## TRMT1L, tRNA (guanine(27)-N(2))-dimethyltransferase in Homo sapiens (entries 1 to 289 of 578)

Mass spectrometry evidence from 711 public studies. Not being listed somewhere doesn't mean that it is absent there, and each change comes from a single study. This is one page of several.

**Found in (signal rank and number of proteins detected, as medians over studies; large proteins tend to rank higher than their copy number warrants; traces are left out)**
D283 Med cells: rank 790 of 9600 (1 study)
RC-K8 cells: rank 1000 of 7800 (1 study)
K029A cells: rank 970 of 6600 (1 study)
ovarian clear cell carcinoma cells: rank 980 of 6100 (1 study)
A549 cells (Homo sapiens with Simian adenovirus Y25 with Severe acute respiratory syndrome coronavirus 2): rank 1100 of 6400 (1 study)
A549-hACE2 cells (Homo sapiens with Severe acute respiratory syndrome coronavirus 2): rank 1100 of 6700 (1 study)
A549-hACE2 cells: rank 1100 of 6700 (1 study)
NCI-H929 cells: rank 1400 of 8500 (1 study)
SNU-423 cells: rank 1300 of 6600 (1 study)
CD4+ CAR-T cells: rank 1200 of 5100 (1 study)
OCI-Ly1 cells: rank 1500 of 7900 (1 study)
cultured breast cell line: rank 1500 of 6900 (1 study)
NT2-D1 cells: rank 1200 of 4800 (1 study)
QH cells: rank 1100 of 3500 (1 study)
testis: rank 1400 of 5700 (1 study)
BT40 cells: rank 1300 of 4600 (1 study)
TEX cells: rank 1600 of 6800 (1 study)
THP-1 macrophages (Homo sapiens with Vaccinia virus): rank 1600 of 7200 (1 study)
LM2 cells: rank 1700 of 7400 (1 study)
A549 cells (Homo sapiens with Human adenovirus C serotype 5): rank 1500 of 5600 (1 study)
DKFZ-BT40 cells: rank 1500 of 5600 (1 study)
HEK293T cells (Homo sapiens with Severe acute respiratory syndrome coronavirus 2): rank 1500 of 5200 (1 study)
DKFZ-BT66 cells: rank 1500 of 5700 (1 study)
SKM-1 cells: rank 1600 of 6000 (1 study)
cultured cancer cells: rank 1900 of 8300 (1 study)
acute myeloid leukemia cells: rank 1400 of 4300 (1 study)
NB1 cells: rank 1900 of 8300 (2 studies, 820 to 3000)
NALM-6 cells: rank 1900 of 8100 (1 study)
LN-229 cells: rank 690 of 1100 (1 study)
dermal microvascular endothelial cells: rank 1700 of 6500 (1 study)
NT2 cells: rank 1700 of 6100 (2 studies, 1200 to 2200)
H460 cells: rank 1800 of 6500 (1 study)
SNU-C5 cells (Homo sapiens with Escherichia coli): rank 2100 of 9100 (1 study)
iPSC-derived cardiac cells: rank 1900 of 6800 (1 study)
HCCLM3 cells: rank 1700 of 5800 (1 study)
JeKo-1 cells: rank 1700 of 5500 (1 study)
kidney tubular epithelial cells: rank 2200 of 9200 (1 study)
iPS cells: rank 1400 of 3800 (4 studies, 1300 to 3600)
bone marrow plasma cells: rank 1800 of 5900 (1 study)
SU.86.86 cells: rank 2000 of 7900 (1 study)
A549 cells (Homo sapiens with Influenza A virus): rank 1900 of 7100 (4 studies, 1700 to 2700)
AsPC-1 cells: rank 1900 of 6700 (1 study)
LS1034 cells: rank 2100 of 7900 (1 study)
germinal vesicle oocytes: rank 1800 of 6000 (1 study)
cervical squamous cell carcinoma cells: rank 1900 of 6300 (1 study)
SIG-M5 cells: rank 1800 of 5800 (1 study)
SNU-C5 cells: rank 2100 of 8000 (1 study)
osteosarcoma cells: rank 2000 of 7100 (1 study)
293T cells (Homo sapiens with Severe acute respiratory syndrome coronavirus 2): rank 2100 of 7600 (1 study)
LS180 cells: rank 2500 of 11000 (1 study)
OCI-AML5 cells: rank 1900 of 5900 (1 study)
lymphoblastoid cells: rank 1500 of 3600 (2 studies, 1400 to 1500)
EA.hy926 cells: rank 2200 of 7900 (2 studies, 1800 to 2600)
urothelial cells: rank 2100 of 7500 (1 study)
MDA-MB-231-LM2 cells: rank 1800 of 5600 (1 study)
KYSE-270 cells: rank 2300 of 8300 (1 study)
HEK293 cells: rank 2000 of 6500 (40 studies, middle half 1600 to 2800)
UT-7 cells: rank 1900 of 5900 (1 study)
MEL202 R625G-DEG cells: rank 2200 of 7900 (1 study)
low-grade serous ovarian cancer cells: rank 1500 of 3400 (1 study)
MFM223 and MDA-MB-231 cells: rank 2100 of 6900 (1 study)
A549-ACE2 cells: rank 1900 of 5700 (3 studies, 1000 to 2600)
HEK293 Flp-In cells: rank 2300 of 8400 (1 study)
urothelial cells (Homo sapiens with BK polyomavirus): rank 2200 of 7500 (1 study)
T-ALL cells: rank 2200 of 7500 (1 study)
SCaBER cells: rank 1900 of 5400 (1 study)
fibroblasts (Homo sapiens with Human betaherpesvirus 5): rank 2100 of 6900 (1 study)
embryoid bodies: rank 2200 of 7200 (1 study)
PSN1 cells: rank 2400 of 8900 (1 study)
A549-ACE2 cells (Homo sapiens with Severe acute respiratory syndrome coronavirus 2): rank 1900 of 5700 (3 studies, 1100 to 2600)
JJN-3 cells: rank 2400 of 8400 (1 study)
A2780 cells: rank 2200 of 7300 (3 studies, 1600 to 2800)
GSC456 glioblastoma stem cells: rank 2200 of 7000 (1 study)
LP-1 cells: rank 2300 of 8100 (1 study)
colorectal cancer organoids: rank 2100 of 6300 (2 studies, 1900 to 2300)
giant cell tumor of bone cells: rank 2200 of 7000 (1 study)
SK-BR-3 cells: rank 2000 of 5700 (2 studies, 1500 to 2400)
451Lu cells: rank 1600 of 4000 (1 study)
SK-N-BE(2) cells (Homo sapiens with Human alphaherpesvirus 3): rank 2000 of 5600 (1 study)
VCaP cells: rank 2200 of 7100 (1 study)
embryonic stem cells: rank 2200 of 7200 (5 studies, 1800 to 4100)
OPM-2 cells: rank 2400 of 8100 (1 study)
H292 cells: rank 1100 of 1700 (1 study)
SCC13 cells: rank 1700 of 4400 (1 study)
ME-1 cells: rank 2000 of 5800 (1 study)
OCI-AML2 cells: rank 1900 of 5200 (2 studies, 1800 to 2000)
KBM-7 cells: rank 2300 of 7500 (1 study)
K562 cells: rank 2100 of 6100 (21 studies, middle half 1700 to 2600)
RPMI-8226 cells: rank 2100 of 6200 (2 studies, 1200 to 3000)
NCI-H660 cells: rank 2600 of 9500 (1 study)
A673 cells: rank 2100 of 5900 (2 studies, 1700 to 2500)
Ewing sarcoma xenograft tumors (Homo sapiens with Mus musculus): rank 2000 of 5600 (1 study)
Hep3B2.1-7 cells: rank 2200 of 6600 (1 study)
cancer cell lines: rank 2300 of 6900 (2 studies, 1600 to 2900)
HL-60 cells: rank 2100 of 5700 (3 studies, 1300 to 2500)
293T cells: rank 2000 of 5400 (2 studies, 1900 to 2100)
trophectoderm-like cells: rank 2500 of 8600 (1 study)
peripheral blood leukocytes: rank 1800 of 4100 (1 study)
A-498 cells: rank 2400 of 7400 (1 study)
mesangial cells: rank 2300 of 6800 (1 study)
peripheral blood leukemia cells: rank 2100 of 5600 (3 studies, 1700 to 2200)
RKO cells: rank 2200 of 6500 (6 studies, 2000 to 3600)
SET-2 cells: rank 2100 of 5900 (1 study)
lymphoma cell lines: rank 2700 of 9100 (1 study)
NCI-H1568 cells: rank 2400 of 7200 (1 study)
1411H cells: rank 1300 of 2100 (1 study)
KG-1 cells: rank 2200 of 6000 (1 study)
peripheral blood AML blasts: rank 2100 of 5500 (1 study)
OKF6/TERT1 cells: rank 1800 of 4100 (1 study)
HaCaT cells (Homo sapiens with Human alphaherpesvirus 1): rank 2100 of 5800 (1 study)
SH-SY5Y cells: rank 2400 of 7500 (13 studies, middle half 1900 to 2800)
HAP1 cells: rank 2400 of 7000 (12 studies, middle half 1700 to 2900)
granulosa cells: rank 1900 of 4600 (1 study)
HEK293T cells: rank 2100 of 5700 (37 studies, middle half 1600 to 2300)
Patu-T cells: rank 1500 of 2800 (1 study)
HEL92.1.7 cells: rank 2200 of 5800 (1 study)
BxPC-3 cells: rank 1600 of 3400 (2 studies)
N/TERT-1 keratinocytes: rank 2300 of 6900 (1 study)
MCF7-TR cells: rank 1600 of 3100 (1 study)
T-REx-293 cells: rank 2400 of 7100 (2 studies, 2100 to 2600)
Ramos cells: rank 2100 of 5500 (4 studies, 1900 to 2500)
LM3 cells: rank 2100 of 5300 (1 study)
SK-N-BE(2) cells: rank 2300 of 6600 (2 studies, 1800 to 2900)
U937 cells: rank 2200 of 5800 (5 studies, 1400 to 3700)
Merkel cell carcinoma xenograft tumor (Homo sapiens with Mus musculus): rank 3000 of 11000 (1 study)
MCF7 and T47D cells: rank 2500 of 7400 (1 study)
THP-1 macrophages: rank 2200 of 5500 (7 studies, 1700 to 3800)
HaCaT cells: rank 2700 of 8400 (3 studies, 2200 to 3600)
Jurkat cells: rank 2300 of 6500 (15 studies, middle half 1900 to 2900)
NCI-H292 cells: rank 2200 of 6000 (1 study)
pancreatic cancer cells: rank 2300 of 6300 (3 studies, 1700 to 2600)
TT cells: rank 2600 of 8100 (1 study)
BT-20 cells: rank 2600 of 8100 (1 study)
SD-1 cells: rank 2200 of 5700 (1 study)
COR-L24 cells: rank 2700 of 8500 (1 study)
Panc 10.05 cells: rank 2200 of 5500 (1 study)
3D bone model: rank 1700 of 3300 (1 study)
2-cell embryo: rank 2300 of 6100 (1 study)
KM12L4a cells: rank 2200 of 5600 (1 study)
BT12 cells: rank 1400 of 2400 (1 study)
naive pluripotent stem cells: rank 1900 of 4300 (1 study)
foreskin fibroblasts: rank 2500 of 7200 (1 study)
bone marrow mesenchymal stem cells: rank 2500 of 7100 (1 study)
LNCaP cells: rank 2300 of 6000 (7 studies, 1100 to 3800)
SW1710 cells: rank 1500 of 2500 (1 study)
induced pluripotent stem cells: rank 2600 of 7700 (14 studies, middle half 1700 to 3200)
A375 cells: rank 2300 of 6000 (12 studies, middle half 2200 to 2900)
Flp-In 293 cells: rank 2700 of 7700 (1 study)
Flp-In T-REx 293 cells: rank 2800 of 8300 (1 study)
glioma stem cells: rank 2600 of 7000 (3 studies, 2400 to 4000)
ML-2 cells: rank 2300 of 5800 (1 study)
nasal epithelium ALI culture: rank 2000 of 4300 (1 study)
SUM159PT cells: rank 2300 of 5600 (5 studies, 1700 to 2900)
EOL-1 cells: rank 2300 of 5900 (1 study)
AML blasts: rank 2300 of 5800 (2 studies, 2000 to 2600)
HMy2.C1R cells: rank 2700 of 7700 (1 study)
SK-MEL-28 cells: rank 2600 of 7000 (2 studies, 1700 to 3400)
Calu-3 cells (Homo sapiens with Severe acute respiratory syndrome coronavirus 2): rank 2700 of 7400 (4 studies, 2000 to 4200)
OCI-AML3 cells: rank 2000 of 4300 (3 studies, 2000 to 2300)
iPSC-derived cardiomyocytes: rank 2400 of 6100 (4 studies, 1200 to 4100)
MDA-MB-468 cells: rank 2300 of 5600 (3 studies, 1800 to 3200)
RS4;11 cells: rank 2400 of 5800 (1 study)
AML cells: rank 2400 of 5800 (4 studies, 1600 to 3100)
HCT116 cells: rank 2400 of 5800 (27 studies, middle half 2000 to 3000)
KM12SM cells: rank 2600 of 6700 (1 study)
mobilized peripheral blood CD34+ cells: rank 2900 of 8300 (1 study)
renal proximal tubular epithelial cells: rank 2800 of 7500 (1 study)
MM6 cells: rank 2500 of 5900 (1 study)
U2OS cells: rank 2600 of 6400 (15 studies, middle half 2200 to 3300)
OV81.2 cells: rank 2700 of 7200 (1 study)
C-28/I2 cells: rank 2000 of 3800 (1 study)
1321N1 cells: rank 3300 of 11000 (1 study)
PEER cells: rank 1900 of 3400 (1 study)
nasal epithelium ALI culture (Homo sapiens with Severe acute respiratory syndrome coronavirus 2): rank 2100 of 4300 (1 study)
prostate tumor orthograft (Homo sapiens with Mus musculus): rank 1800 of 3000 (1 study)
HEK293A cells: rank 2100 of 4400 (1 study)
HepG2 cells: rank 2700 of 6700 (17 studies, middle half 2500 to 3700)
leukemic stem/progenitor cells: rank 2900 of 7800 (1 study)
CD34+ hematopoietic stem/progenitor cells: rank 2700 of 7000 (1 study)
HBLAK cells: rank 1600 of 2400 (1 study)
A549 cells: rank 2700 of 6500 (23 studies, middle half 2000 to 3000)
Mono-Mac-6 cells: rank 2500 of 6000 (1 study)
renal proximal tubular epithelial cells (Homo sapiens with BK polyomavirus): rank 2900 of 7500 (1 study)
OECM-1 cells: rank 2700 of 6700 (1 study)
KM12C cells: rank 2700 of 6800 (1 study)
MIA PaCa-2 cells: rank 2600 of 6100 (8 studies, middle half 2300 to 3200)
Huh7 cells (Homo sapiens with MERS coronavirus): rank 2800 of 6900 (1 study)
ARPE-19 cells: rank 3000 of 8300 (1 study)
HT-1080 cells: rank 2400 of 5000 (5 studies, 2100 to 3500)
KMS-34 cells: rank 2300 of 4700 (1 study)
MRC-5 cells: rank 2600 of 5900 (1 study)
WM239A cells: rank 2800 of 7200 (1 study)
MRC-5 cells (Homo sapiens with Simian adenovirus Y25 with Severe acute respiratory syndrome coronavirus 2): rank 2600 of 5900 (1 study)
KM12 cells: rank 2500 of 5500 (2 studies)
Huh7 cells (Homo sapiens with Severe acute respiratory syndrome coronavirus 2): rank 2600 of 5900 (2 studies, 2400 to 2800)
gastric cancer cell lines: rank 2900 of 7500 (1 study)
prostate cancer cells: rank 3100 of 8400 (2 studies, 2900 to 3300)
A549-ACE2 cells (Homo sapiens with Severe acute respiratory syndrome-related coronavirus): rank 2600 of 5700 (1 study)
HFFF2 cells (Homo sapiens with Human betaherpesvirus 5): rank 2800 of 6800 (1 study)
A549 cells (Homo sapiens with Influenza B virus): rank 2500 of 5300 (1 study)
THP-1 cells: rank 2600 of 5900 (11 studies, middle half 2200 to 3100)
CCRF-CEM cells: rank 2100 of 3600 (1 study)
Kasumi-1 cells: rank 2600 of 5900 (1 study)
RD cells: rank 3000 of 7700 (2 studies, 2700 to 3300)
MCF-7 cells: rank 2800 of 6500 (18 studies, middle half 2500 to 2900)
head and neck squamous cell carcinoma tumor: rank 3300 of 9200 (1 study)
iPSC-derived macrophages: rank 3300 of 9100 (1 study)
fibroblasts (Homo sapiens with Murine respirovirus): rank 3000 of 7300 (1 study)
HepAD38 cells: rank 2300 of 4400 (1 study)
U-87 MG cells: rank 3100 of 7900 (2 studies, 2600 to 3600)
fibroblasts: rank 3000 of 7300 (3 studies, 2900 to 4700)
PL-21 cells: rank 2700 of 5700 (1 study)
pluripotent stem cells: rank 2600 of 5600 (1 study)
skeletal muscle: rank 2500 of 5100 (1 study)
Caco-2 cells (Homo sapiens with Severe acute respiratory syndrome coronavirus 2): rank 2600 of 5200 (3 studies, 2100 to 3000)
A375R cells: rank 2700 of 5600 (1 study)
Caco-2 cells: rank 2600 of 5200 (5 studies, 2200 to 3700)
P12-ICHIKAWA cells: rank 2100 of 3300 (1 study)
stem cell-derived cerebral organoids: rank 2700 of 5600 (1 study)
luminal progenitor cells: rank 2700 of 5800 (1 study)
SKOV3-IP1 cells: rank 2800 of 6300 (1 study)
spleen: rank 2000 of 3200 (1 study)
mammary epithelial and breast cancer cell lines: rank 2400 of 4300 (1 study)
Huh7 cells: rank 3100 of 7400 (9 studies, middle half 2400 to 4500)
DAOY cells: rank 2800 of 5900 (2 studies, 2600 to 3000)
PLB-985 cells: rank 2800 of 5900 (1 study)
MOLM-13 cells: rank 2800 of 5800 (3 studies, 2500 to 3300)
iPSC-derived microglia: rank 3000 of 6700 (2 studies, 2100 to 3900)
RCC4 cells: rank 2900 of 6300 (1 study)
tumor pericytes: rank 2700 of 5600 (1 study)
1BR3-hTERT cells: rank 3200 of 7400 (1 study)
lentoid bodies: rank 3400 of 8700 (1 study)
osteoblasts: rank 3100 of 7100 (1 study)
THP-1 cells (Homo sapiens with Semliki Forest virus): rank 2600 of 4900 (1 study)
Caki-2 cells: rank 2100 of 3300 (1 study)
MDA-MB-231 cells: rank 2800 of 5900 (17 studies, middle half 2200 to 3200)
MOLT-16 cells: rank 2200 of 3400 (1 study)
SK-N-SH cells (Homo sapiens with Severe acute respiratory syndrome coronavirus 2): rank 2500 of 4600 (1 study)
HBEC3-KT cells: rank 2500 of 4600 (1 study)
mature monocyte-derived dendritic cells: rank 2300 of 3800 (1 study)
QBI-293 cells: rank 3100 of 7000 (1 study)
Huh7 cells (Homo sapiens with SARS coronavirus): rank 3000 of 6500 (1 study)
Huh7 xenograft tumor (Homo sapiens with Mus musculus): rank 2500 of 4400 (1 study)
CD34+ bone marrow cells: rank 2400 of 4100 (1 study)
neural progenitor cells: rank 3200 of 7500 (2 studies, 2500 to 3900)
OE33 cells: rank 2500 of 4600 (2 studies, 1500 to 3600)
melanoma cells: rank 3200 of 7400 (1 study)
keratinocytes: rank 2400 of 4200 (2 studies, 2400 to 2500)
TIG-3 cells: rank 3100 of 6700 (1 study)
imBMEP-A cells: rank 2200 of 3500 (1 study)
MV4-11 cells: rank 3100 of 6700 (5 studies, 1700 to 3500)
fibroblasts (Homo sapiens with human cytomegalovirus): rank 3100 of 6600 (1 study)
H4 cells: rank 2700 of 5100 (1 study)
LOUCY cells: rank 2300 of 3600 (1 study)
glioblastoma cells: rank 3500 of 8700 (2 studies, 2500 to 4600)
glioblastoma stem cells: rank 2200 of 3400 (1 study)
SW1990 cells: rank 3200 of 7000 (1 study)
SUP-T1 cells: rank 2100 of 3100 (1 study)
intestinal epithelial cell monolayers: rank 2800 of 5500 (1 study)
chronic lymphocytic leukemia cells: rank 2100 of 3000 (1 study)
SK-MEL-2 cells: rank 3100 of 6600 (1 study)
valve interstitial cells: rank 3300 of 7600 (1 study)
KG-1a cells: rank 2900 of 6000 (1 study)
HFFF-TERT fibroblasts (Homo sapiens with Human betaherpesvirus 5): rank 3200 of 7000 (2 studies, 3000 to 3400)
GAMG cells: rank 3200 of 7000 (2 studies, 2800 to 3600)
mesenchymal stem cells: rank 3200 of 6900 (2 studies, 2200 to 4200)
PANC-1 cells: rank 3200 of 7200 (4 studies, 2700 to 4100)
Calu-3 cells: rank 3300 of 7400 (2 studies, 2500 to 4100)
DU145 cells: rank 3000 of 6200 (2 studies, 2600 to 3400)
H441 cells: rank 3400 of 7700 (2 studies, 3200 to 3600)
MCF10A cells: rank 3200 of 6800 (6 studies, 1400 to 3200)
NBL-S cells: rank 2400 of 3900 (1 study)
NB4 cells: rank 3000 of 6000 (1 study)
HMC3 cells: rank 3500 of 8100 (2 studies, 2400 to 4500)
AGS cells: rank 2800 of 5300 (3 studies, 2600 to 2800)
patient-derived tumoroids: rank 3200 of 6600 (1 study)
2102Ep cells: rank 2200 of 3200 (1 study)
MM.1S cells: rank 2900 of 5600 (8 studies, middle half 1900 to 3100)
MO3.13 cells: rank 2200 of 3200 (1 study)
MAST109 cells: rank 3600 of 8700 (1 study)
DLD-1 cells: rank 2400 of 3800 (7 studies, 1200 to 4000)
liver sinusoidal endothelial cells: rank 3200 of 6800 (1 study)
T cells: rank 2700 of 4900 (2 studies, 2500 to 3000)
peripheral blood mononuclear cells: rank 2900 of 5500 (2 studies, 2100 to 3700)
VL-17A cells: rank 3100 of 6100 (1 study)
monocyte-derived mature dendritic cells: rank 2500 of 3900 (1 study)
bronchial epithelial cells: rank 2900 of 5500 (1 study)
articular chondrocytes: rank 3400 of 7200 (1 study)
BT-474 cells: rank 3500 of 7700 (2 studies, 2400 to 4500)